Epsilon-sarcoglycan (Sgce), Rattus norvegicus [Q6YAT4]

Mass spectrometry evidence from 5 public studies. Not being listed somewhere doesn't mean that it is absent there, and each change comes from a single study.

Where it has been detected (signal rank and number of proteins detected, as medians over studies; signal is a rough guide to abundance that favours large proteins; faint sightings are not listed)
• bone marrow mesenchymal stromal cells  #1900 of 7300 (1 study)
• atrial cardiomyocytes  #2000 of 4400 (1 study)
• right atrium  #3400 of 5700 (1 study)
• cardiomyocytes  #3400 of 5500 (1 study)
• neurointermediate lobe of pituitary  #4900 of 7800 (1 study)

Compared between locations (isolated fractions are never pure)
• heart tissue of rats; left atrium vs left ventricle: 3.5× higher (n=3)
• heart tissue of rats; right atrium vs right ventricle: 3.7× higher (n=3)